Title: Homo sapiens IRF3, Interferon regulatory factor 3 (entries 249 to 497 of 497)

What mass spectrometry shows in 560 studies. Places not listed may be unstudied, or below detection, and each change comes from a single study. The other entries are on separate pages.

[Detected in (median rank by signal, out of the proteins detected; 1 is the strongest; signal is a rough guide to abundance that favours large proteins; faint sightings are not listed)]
* NT2-D1 cells; rank 2900 of 4800 (1 study)
* AML cells; rank 3100 of 5700 (2 studies, 2500 to 3800)
* TEX cells; rank 3400 of 6800 (1 study)
* HEK293 cells; rank 3500 of 7200 (23 studies, middle half 2900 to 4300)
* colon cancer cells; rank 3300 of 6100 (1 study)
* MM6 cells; rank 3200 of 5900 (1 study)
* transplanted colon organoids; rank 3400 of 6700 (1 study)
* cancer-associated fibroblasts; rank 3400 of 6700 (2 studies, 2500 to 4400)
* 1321N1 cells; rank 4400 of 11000 (1 study)
* induced neurons; rank 3700 of 7600 (3 studies, 3100 to 6000)
* RC-K8 cells; rank 3700 of 7800 (1 study)
* colon organoids; rank 3700 of 7500 (1 study)
* ML-2 cells; rank 3200 of 5800 (1 study)
* liver sinusoidal endothelial cells; rank 3500 of 6800 (1 study)
* embryoid bodies; rank 3600 of 7200 (1 study)
* skin; rank 3100 of 5300 (2 studies, 2900 to 3300)
* granulosa cells; rank 3100 of 5200 (2 studies, 2800 to 3300)
* mature monocyte-derived dendritic cells; rank 2600 of 3800 (1 study)
* T-ALL cells; rank 3700 of 7500 (1 study)
* NCI-H929 cells; rank 4000 of 8500 (1 study)
* NB4 cells; rank 3300 of 6000 (1 study)
* GAMG cells; rank 3500 of 6600 (1 study)
* cardiac fibroblasts; rank 2700 of 3900 (1 study)
* pancreatic duct-like organoids; rank 3100 of 5200 (2 studies, 2400 to 3800)
* HFFF2 cells; rank 3500 of 6700 (1 study)
* HUVEC; rank 3700 of 7500 (4 studies, 3000 to 3800)
* SiHa cells (Homo sapiens with Human papillomavirus type 16); rank 2700 of 3900 (1 study)
* HL-60 cells; rank 3300 of 5700 (3 studies, 2600 to 3400)
* neutrophils; rank 3100 of 5000 (1 study)
* iPSC-derived myoblasts; rank 3300 of 5700 (1 study)
* BeWo b30 cells; rank 2700 of 4000 (1 study)
* T24 cells; rank 3800 of 7700 (2 studies, 3800 to 3900)
* A-498 cells; rank 3700 of 7400 (1 study)
* mesangial cells; rank 3600 of 6800 (1 study)
* UT-7 cells; rank 3300 of 5900 (1 study)
* AsPC-1 cells; rank 3600 of 6700 (1 study)
* EBC-1 cells; rank 3700 of 7100 (1 study)
* SET-2 cells; rank 3400 of 5900 (1 study)
* OCI-AML5 cells; rank 3400 of 5900 (1 study)
* Panc-1 cells; rank 3600 of 6600 (5 studies, 1500 to 4600)
* CD34+ bone marrow cells; rank 2800 of 4100 (1 study)
* urothelial cells (Homo sapiens with BK polyomavirus); rank 3800 of 7500 (1 study)
* PLB-985 cells; rank 3400 of 5900 (1 study)
* fibroblasts; rank 3800 of 7500 (2 studies, 3200 to 4400)
* foreskin fibroblasts; rank 3800 of 7200 (1 study)
* JeKo-1 cells; rank 3300 of 5500 (1 study)
* brain microvascular endothelial cells; rank 3100 of 4900 (5 studies, 2600 to 3400)
* GP2d cells; rank 3700 of 6700 (1 study)
* peripheral blood leukemia cells; rank 3400 of 5700 (2 studies, 3200 to 3500)
* Huh7 xenograft tumor (Homo sapiens with Mus musculus); rank 3000 of 4400 (1 study)
* urothelial cells; rank 3900 of 7500 (1 study)
* HT-1080 cells; rank 3200 of 5000 (3 studies, 2900 to 4100)
* 22Rv1 cells; rank 3200 of 5200 (5 studies, 1300 to 3300)
* HCT116 cells; rank 3800 of 7000 (12 studies, middle half 3600 to 4300)
* Huh7 cells; rank 4000 of 7900 (6 studies, 2400 to 4900)
* Ramos cells; rank 3400 of 5500 (4 studies, 2800 to 4000)
* Huh7 cells (Homo sapiens with SARS coronavirus); rank 3600 of 6500 (1 study)
* HEL cells; rank 3400 of 5500 (1 study)
* HaCaT cells; rank 4300 of 9000 (2 studies, 3900 to 4700)
* NALM-6 cells; rank 4100 of 8100 (1 study)
* HPAF-II cells; rank 3200 of 4900 (1 study)
* SH-SY5Y cells; rank 4200 of 8400 (7 studies, 2900 to 6400)
* KM12 cells; rank 3700 of 6700 (1 study)
* MD55A3 cells; rank 4000 of 7700 (1 study)
* HAP1 cells; rank 3900 of 7100 (9 studies, middle half 3300 to 4100)
* stem cell-derived cerebral organoids; rank 3400 of 5600 (1 study)
* T47D cells; rank 3500 of 5900 (3 studies, 1900 to 3500)
* 2-cell embryo; rank 3600 of 6100 (1 study)
* cancer cell lines; rank 3800 of 6900 (2 studies, 3300 to 4400)
* pericytes (Homo sapiens with Human immunodeficiency virus 1 with Severe acute respiratory syndrome coronavirus 2); rank 3700 of 6500 (1 study)
* HBEC3-KT cells; rank 3200 of 4600 (1 study)
* urinary bladder; rank 3100 of 4600 (1 study)
* breast; rank 4000 of 7300 (1 study)
* NCI-H292 cells; rank 3600 of 6000 (1 study)
* 1BR3-hTERT cells; rank 4000 of 7400 (1 study)
* QBI-293 cells; rank 3900 of 7000 (1 study)
* pericytes (Homo sapiens with Severe acute respiratory syndrome coronavirus 2); rank 3800 of 6500 (1 study)
* lung microvascular endothelial cells; rank 3200 of 4600 (1 study)
* TT cells; rank 4300 of 8100 (1 study)
* pericytes; rank 3800 of 6500 (1 study)
* HFFF2 cells (Homo sapiens with Human betaherpesvirus 5); rank 3900 of 6800 (1 study)
* bladder cancer cell lines; rank 3300 of 4900 (1 study)
* RCC4 cells; rank 3800 of 6300 (1 study)
* liver metastasis; rank 4000 of 7000 (1 study)
* renal proximal tubular epithelial cells; rank 4100 of 7500 (1 study)
* EA.hy926 cells; rank 4200 of 7900 (2 studies, 3500 to 5000)
* retinal pigment epithelium; rank 4000 of 7100 (1 study)
* neural stem cells; rank 4400 of 8400 (2 studies, 4100 to 4600)
* pluripotent stem cells; rank 3600 of 5600 (1 study)
* microglia; rank 4100 of 7200 (1 study)
* iPSC-derived cardiomyocytes; rank 3900 of 6500 (3 studies, 1700 to 4800)
* skin tumor; rank 3900 of 6500 (1 study)
* SIG-M5 cells; rank 3700 of 5800 (1 study)
* AGS cells; rank 3500 of 5300 (3 studies, 1900 to 3700)
* A549 cells (Homo sapiens with Simian adenovirus Y25 with Severe acute respiratory syndrome coronavirus 2); rank 3900 of 6400 (1 study)
* MCF7 and T47D cells; rank 4200 of 7400 (1 study)
* liver; rank 3500 of 5400 (2 studies, 3100 to 4000)
* pancreas; rank 3800 of 6200 (3 studies, 2100 to 4100)
* hepatic stellate cells; rank 3900 of 6400 (1 study)
* hESC-derived organoids; rank 4100 of 7200 (1 study)
* KYSE-270 cells; rank 4400 of 8300 (1 study)
* BT-20 cells; rank 4400 of 8100 (1 study)
* Huh7 cells (Homo sapiens with Severe acute respiratory syndrome coronavirus 2); rank 3800 of 5900 (2 studies, 2700 to 4800)
* ME-1 cells; rank 3700 of 5800 (1 study)
* iPSC-derived cardiac cells; rank 4100 of 6800 (1 study)
* U-87 MG cells; rank 4200 of 7400 (3 studies, 780 to 4900)
* tumor pericytes; rank 3700 of 5600 (1 study)
* JJN-3 cells; rank 4500 of 8400 (1 study)
* patient-derived tumoroids; rank 4000 of 6600 (1 study)
* SNU-423 cells; rank 4000 of 6600 (1 study)
* Panc 10.05 cells; rank 3700 of 5500 (1 study)
* organotypic epidermis; rank 4100 of 6700 (1 study)
* SUM159PT cells; rank 3900 of 6000 (2 studies, 3500 to 4300)
* OVCAR-3 cells; rank 4700 of 8700 (2 studies, 4300 to 5000)
* SKM-1 cells; rank 3900 of 6000 (1 study)
* PNT1A cells; rank 3700 of 5300 (1 study)
* DKFZ-BT40 cells; rank 3800 of 5600 (1 study)
* kidney tubular epithelial cells; rank 4900 of 9200 (1 study)
* K029A cells; rank 4200 of 6600 (1 study)
* HUVEC-CS cells; rank 4000 of 5900 (1 study)
* MOLT-4 cells; rank 4100 of 6100 (1 study)
* 293T cells (Homo sapiens with Severe acute respiratory syndrome coronavirus 2); rank 4500 of 7600 (1 study)
* CD34+ hematopoietic stem/progenitor cells; rank 4300 of 7000 (1 study)
* Huh7 cells (Homo sapiens with MERS coronavirus); rank 4300 of 6900 (1 study)
* OCI-Ly1 cells; rank 4600 of 7900 (1 study)
* 293T cells; rank 4600 of 7600 (1 study)
* valve interstitial cells; rank 4600 of 7600 (1 study)
* iPSC-derived endothelial cells; rank 4300 of 6700 (1 study)
* SU.86.86 cells; rank 4700 of 7900 (1 study)
* HEK293 Flp-In cells; rank 4900 of 8400 (1 study)
* telencephalic organoids; rank 4100 of 5900 (1 study)
* osteoblasts; rank 4500 of 7100 (1 study)
* Ewing sarcoma cells; rank 4600 of 7300 (1 study)
* iPSC-derived retinal pigment epithelium; rank 4700 of 7600 (1 study)
* glioma stem cells; rank 4900 of 8500 (2 studies, 3300 to 6600)
* BE(2)-C cells; rank 4600 of 7400 (1 study)
* renal proximal tubular epithelial cells (Homo sapiens with BK polyomavirus); rank 4700 of 7500 (1 study)
* Hep3B2.1-7 cells; rank 4400 of 6600 (1 study)
* T-REx-293 cells; rank 5200 of 8900 (1 study)
* iPSC-derived astrocytes (Homo sapiens with JC polyomavirus); rank 4800 of 7600 (1 study)
* U2OS cells; rank 4800 of 7600 (5 studies, 2100 to 5900)
* medulloblastoma; rank 4700 of 7200 (1 study)
* skin organoid epidermis; rank 4700 of 7100 (1 study)
* umbilical vein endothelial cells; rank 4600 of 6700 (1 study)
* KCNR cells; rank 5300 of 8700 (1 study)
* OV231 cells; rank 4900 of 7200 (1 study)
* WM239A cells; rank 5000 of 7200 (1 study)
* MEL202 R625G-DEG cells; rank 5400 of 7900 (1 study)
* ARPE-19 cells; rank 5600 of 8300 (1 study)
* Mast97 cells; rank 6100 of 8700 (1 study)
* iPSC-derived dopaminergic neurons; rank 6100 of 8800 (1 study)

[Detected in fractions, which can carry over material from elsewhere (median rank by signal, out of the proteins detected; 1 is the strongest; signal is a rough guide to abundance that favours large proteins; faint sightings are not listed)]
* MCF7 cells, extracellular vesicles; rank 700 of 2600 (1 study)

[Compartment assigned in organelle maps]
* cytosol; U2OS cells, SGBS preadipocytes, A549 cells
* cytosol, including cytoskeleton; MCF7 cells, U251 cells

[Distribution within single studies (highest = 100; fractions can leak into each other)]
* MCF7 cells 100, LCC2 cells 87, SK-BR-3 cells 82, HCC1187 cells 78, down to HCC1569 cells 41
* MCF7 cells 100, BT-20 cells 78, SUM149PT cells 74, HCC1143 cells 66, down to HCC1419 cells 43
* MDA-MB-468 cells 100, MDA-MB-231 cells 92, HCC1937 cells 89, BT-549 cells 83, down to HCC1599 cells 48
* MV4-11 cells 100, MOLM-13 cells 67, U-937 cells 57, Mono-Mac-6 cells 55, down to SKM-1 cells 29
* A375 cells 100, G-361 cells 84, RPMI-7951 cells 66, SH-4 cells 53, down to SK-MEL-3 cells 30
* COR-L24 cells 100, TT cells 36, KYSE-270 cells 30, SU.86.86 cells 25
* Hep3B cells 100, PLC/PRF/5 cells 66, SNU-387 cells 62, HuH-1 cells 61, down to Huh7 cells 40
* A431 cells 100, MCF7 cells 70, Jurkat cells 70, K562 cells 64, down to SK-MEL-2 cells 27
* HPAC cells 100, MIA PaCa-2 cells 76, SW1990 cells 63, AsPC-1 cells 52, down to Panc 10.05 cells 37
* Hep3B cells 100, PLC/PRF/5 cells 66, SNU-387 cells 61, HuH-1 cells 61, down to Huh7 cells 40
* JHOC-5 cells 100, A2780 cells 97, SK-OV-3 cells 76, IGROV1 cells 74, down to ES-2 cells 50

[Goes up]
* triple-negative breast tumor vs matched adjacent non-tumor tissue, in surgically resected breast tissue from patients with triple-negative breast cancer: 1.9-fold (n=9)
* BT-549 triple-negative breast cancer cells vs non-tumorigenic MCF-10A cells, in human BT-549 breast cancer cells vs human MCF-10A breast epithelial cells: 1.5-fold (n=9)
* SARS-CoV-2 infection (24 h) vs mock, in human Calu-3 cells: 1.3-fold (n=3)
* rosiglitazone vs solvent control, in adipocytes differentiated in culture from stromal vascular fraction cells of human subcutaneous adipose tissue: 2-fold (n=7)
* neoplastic parenchyma vs histologically healthy acinar parenchyma, in microdissected parenchymal regions of pancreas from pancreatic ductal adenocarcinoma patients: 11-fold (n=9)
* chronic BRAF-inhibitor resistant vs parental, both DMSO-treated, in human K029A melanoma cells: 1.5-fold (n=3)
* hepatocellular carcinoma tumor vs adjacent non-tumor tissue, in liver tissue from patients with hepatocellular carcinoma: 1.8-fold (n=124)
* palbociclib (7 days) vs DMSO, in serum-containing medium, in human MDA-MB-231 breast cancer cells: 1.3-fold (n=2)
* palbociclib (7 days) vs DMSO, serum-free medium for the last 24 h, in human MDA-MB-231 breast cancer cells: 1.3-fold (n=3)
* MDA-MB-231 triple-negative breast cancer cells vs non-tumorigenic MCF-10A cells, in human MDA-MB-231 breast cancer cells vs human MCF-10A breast epithelial cells: 1.7-fold (n=9)
* PC3 prostate cancer cells vs benign RWPE-1 cells, both in MEM, in human PC3 prostate cancer cells vs human RWPE-1 benign prostate epithelial cells: 1.8-fold (n=3)
* retinoic acid in 10% FBS for 6 days vs undifferentiated, in human SH-SY5Y neuroblastoma cells: 1.9-fold (n=3)
* retinoic acid then retinoic acid plus TPA in 10% FBS for 6 days vs undifferentiated, in human SH-SY5Y neuroblastoma cells: 2.2-fold (n=3)
* retinoic acid in 3% FBS for 6 days vs undifferentiated, in human SH-SY5Y neuroblastoma cells: 2.2-fold (n=3)
* retinoic acid then retinoic acid plus TPA in 3% FBS for 6 days vs undifferentiated, in human SH-SY5Y neuroblastoma cells: 2.3-fold (n=3)
* temozolomide for 6 days vs untreated, in human U251 glioblastoma cells under continuous temozolomide treatment: 2.3-fold (n=5)
* temozolomide for 10 days vs untreated, in human U251 glioblastoma cells under continuous temozolomide treatment: 2-fold (n=5)

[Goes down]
* CR-1-31-B (10 nM, 36 h) vs DMSO, in human A375 melanoma cells: 1.8-fold (n=4)
* CR-1-31-B (10 nM, 36 h) vs DMSO, in BRAF-inhibitor-resistant human A375R melanoma cells selected with PLX4032: 1.5-fold (n=4)
* EBV infection (2 days) vs uninfected, in primary B cells isolated from human peripheral blood and cultured: 1.8-fold (n=3)
* EBV infection (4 days) vs uninfected, in primary B cells isolated from human peripheral blood and cultured: 2.4-fold (n=3)
* EBV infection (7 days) vs uninfected, in primary B cells isolated from human peripheral blood and cultured: 2.5-fold (n=3)
* EBV infection (14 days) vs uninfected, in primary B cells isolated from human peripheral blood and cultured: 2.7-fold (n=3)
* 100 uM morphine (48 h) vs untreated, in primary human brain microvascular endothelial cells cultured in vitro: 4.1-fold (n=3)
* DZNep vs vehicle, mock-infected, in primary normal human bronchial epithelial cells (NHBE) grown in culture: 1.7-fold (n=6)
* SARS-CoV infection vs mock, both vehicle-treated, in primary normal human bronchial epithelial cells (NHBE) grown in culture: 1.6-fold (n=6)
* cortical organoids (IDMA medium) vs undifferentiated iPSCs, in 10-week cortical organoids differentiated from human induced pluripotent stem cells vs human induced pluripotent stem cells (UCLiOO017-A-1 line): quantified only in iPSC (n=3)
* cortical organoids (BrainPhys medium) vs undifferentiated iPSCs, in 10-week cortical organoids differentiated from human induced pluripotent stem cells vs human induced pluripotent stem cells (UCLiOO017-A-1 line): 4.2-fold (n=3)
* embryoid body differentiation vs undifferentiated stem cells, in embryoid bodies differentiated from human H9 embryonic stem cells vs human H9 embryonic stem cells: 1.4-fold (n=3)
* Sendai virus infection vs uninfected, in subcellular fractions of human fibroblast cells: 2.2-fold (n=3)
* Sendai virus (6 h) vs uninfected, in human fibroblast cells: 1.6-fold (n=2)
* Sendai virus (8 h) vs uninfected, in human fibroblast cells: 2.1-fold (n=2)
* BRG1 knockout after 8 months vs early time point, in human HCT116 colorectal cancer cells: 1.3-fold (n=2)
* CB039 (24 h) vs DMSO, in human HCT-116 colon cancer cells: 1.5-fold (n=4)
* chronic heat stress 39 °C for 1 day vs 37 °C, wild type, in human HEK293T cells: 1.9-fold (n=3)
* MLN4924 vs DMSO in cysteine-free medium, in human HEK293T cells: 1.7-fold (n=4)
* Ngn2-induced neurons (18 days) vs hiPSCs, in human hiPSC-derived Ngn2-induced neurons vs human hiPSCs: 6.2-fold (n=2)
* day 4 vs day 0 of neuronal differentiation, in H9 human embryonic stem cells differentiating into induced neurons by NGN2 induction: 1.8-fold (n=2)
* day 6 vs day 0 of neuronal differentiation, in H9 human embryonic stem cells differentiating into induced neurons by NGN2 induction: 2-fold (n=2)
* day 8 vs day 0 of neuronal differentiation, in H9 human embryonic stem cells differentiating into induced neurons by NGN2 induction: 1.5-fold (n=2)
* day 10 vs day 0 of neuronal differentiation, in H9 human embryonic stem cells differentiating into induced neurons by NGN2 induction: 1.6-fold (n=2)
* day 12 vs day 0 of neuronal differentiation, in H9 human embryonic stem cells differentiating into induced neurons by NGN2 induction: 2-fold (n=2)
* 9 days of differentiation vs undifferentiated iPSCs, in human iPSC-derived NGN2-induced glial-free excitatory neurons (igNeurons) differentiated from iPSCs: 4.7-fold (n=3)
* day 40 neurons vs undifferentiated iPSCs, in human iPSC-derived NGN2-induced glial-free excitatory neurons (igNeurons) differentiated from iPSCs: quantified only in iPSC day 0 (n=3)
* day 7 of neuronal induction vs undifferentiated iPSCs, in human iPSC-derived cells carrying doxycycline-inducible NGN2, cultured feeder-free: 2.5-fold (n=3)
* day 14 of neuronal induction vs undifferentiated iPSCs, in human iPSC-derived cells carrying doxycycline-inducible NGN2, cultured feeder-free: 2.8-fold (n=3)
* day 60 vs day 5 of maturation, wild type, in human iPSC-derived cardiomyocytes: 5.4-fold (n=3)
* day 3 of neuronal differentiation vs undifferentiated iPSCs, in human KOLF2.1J iPSCs differentiated into neurons in culture: 2.3-fold (n=5)
* day 7 of neuronal differentiation vs undifferentiated iPSCs, in human KOLF2.1J iPSCs differentiated into neurons in culture: 3.6-fold (n=5)
* day 10 of neuronal differentiation vs undifferentiated iPSCs, in human KOLF2.1J iPSCs differentiated into neurons in culture: 3.5-fold (n=5)
* day 14 of neuronal differentiation vs undifferentiated iPSCs, in human KOLF2.1J iPSCs differentiated into neurons in culture: 3.7-fold (n=5); this study has 2 more such comparisons
* day 4 of differentiation vs day 0 iPSCs, in human Ff-I01 iPSCs differentiated into hepatocyte-like cells in 2D culture: 1.5-fold (n=2)
* day 7 of differentiation vs day 0 iPSCs, in human Ff-I01 iPSCs differentiated into hepatocyte-like cells in 2D culture: 2.5-fold (n=3)
* day 9 of differentiation vs day 0 iPSCs, in human Ff-I01 iPSCs differentiated into hepatocyte-like cells in 2D culture: 3-fold (n=3)
* day 11 of differentiation vs day 0 iPSCs, in human Ff-I01 iPSCs differentiated into hepatocyte-like cells in 2D culture: 3.9-fold (n=3); this study has 3 more such comparisons
* apical-out suspension culture vs Matrigel culture, both in differentiation medium for 6 days, in human jejunal enteroids derived from adult stem cells: 2-fold (n=4)
* miR-200c knockout vs wild type, both treated with 5 µM doxorubicin for 6 h, in human MCF7 breast cancer cells: 1.6-fold (n=3)
* day 21 neural stem cells vs day 0 iPSCs, in 3D neural stem cell spheroids derived from human SBAD2 iPSCs by neural induction vs human SBAD2 induced pluripotent stem cells: quantified only in hiPSC D0 (n=5)
* 500 nM brequinar (7 days) vs DMSO, in human PaTu-8902 pancreatic cancer cells: 1.3-fold (n=3)
* 5 uM brequinar (7 days) vs DMSO, in human PaTu-8902 pancreatic cancer cells: 1.5-fold (n=3)
* JNJ-64619178 plus indisulam (96 h) vs DMSO, in human PSN1 pancreatic cancer cells: 2.1-fold (n=8)
* MPP8 knockout vs non-targeting control, in human SK-N-BE2 neuroblastoma cells expressing Cas9: quantified only in NTC control (n=3)
* 8 days vs 0 min of differentiation, in human pluripotent stem cells differentiating into cerebral organoids: 1.3-fold (n=4)
* day 60 vs day 40, in intact dorsal forebrain-enriched telencephalic organoids grown from human H9 embryonic stem cells: 1.4-fold (n=3)
* PMA-differentiated M0 macrophages vs undifferentiated THP-1 monocytes, in PMA-differentiated human THP-1 macrophages vs human THP-1 cells: 1.6-fold (n=3)

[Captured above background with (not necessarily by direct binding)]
* anti-DCAF1 pull-down vs IgG pull-down, VPR08 (300)-treated cells, in immunoprecipitates from human JJN3 myeloma cells: 2.4-fold (n=3)
* Flag-UBL3 pull-down vs Flag empty vector, in anti-FLAG pull-downs from human MDA-MB-231 cells: quantified only in Flag-UBL3 (n=3)
* Flag-UBL3 pull-down vs Flag-UBL3 C113/114A mutant pull-down, in anti-FLAG pull-downs from human MDA-MB-231 cells: quantified only in Flag-UBL3 (n=3)

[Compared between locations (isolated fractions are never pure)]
* late vs early endosomes, infected without amphotericin B, in Homo sapiens A549 cells: 1.5-fold higher (n=3)
* nucleus vs cytosol, resting cells, in Homo sapiens CD4+ T cells: 6.9-fold lower (n=3)
* membrane/organelle fraction vs cytosol, resting cells, in Homo sapiens CD4+ T cells: 3.3-fold lower (n=3)
* foreskin fibroblasts vs H9 embryonic stem cells, in Homo sapiens: 1.7-fold lower (n=3)
* foreskin fibroblasts vs HS980 embryonic stem cells, in Homo sapiens: 1.5-fold lower (n=3)
* HCT116 vs HCT15 cells, both with BSA vehicle, in Homo sapiens: 1.7-fold lower (n=6)
* nuclear fraction vs cytoplasmic fraction, in Homo sapiens HEK293F cells: quantified only in cytoplasm input (n=4)
* microsomes vs cell lysate, in human HEK293T cells expressing cleavable epitope-tagged REEP5: 1.7-fold lower (n=3)
* hiPS cells vs HEK293 cells, both carrying inducible KRAB-dCas9, in Homo sapiens: 5.8-fold higher (n=3)
* liver sinusoidal endothelial cells vs hepatocytes, in Homo sapiens: 4.4-fold higher (n=3)
* ductal organoids vs exocrine tissue, in Homo sapiens: 2.7-fold higher (n=2)

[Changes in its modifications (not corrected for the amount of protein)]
* S173 phosphorylation (Q14653): activation for 18 h vs unstimulated, in human Jurkat T cells: 2.7-fold higher (n=3)
* S175 phosphorylation (Q14653): CRP-XL (10 µg/ml, 5 min) vs resting, in washed blood platelets from healthy adult volunteers: 1.8-fold higher (n=5)
* S175 phosphorylation (Q14653): 10% serum (10 min) vs untreated, in human BT-474 cells: 5.4-fold lower (n=4)
* S175 phosphorylation (Q14653): cisplatin for 24 h vs untreated, V5-CT45 cells, in human OVCAR5 ovarian cancer cells: 2.4-fold lower (n=4)
* S175 phosphorylation (Q14653): 2 µM rosiglitazone vs solvent control, in differentiated human SGBS adipocytes at day 12: 12-fold higher (n=4)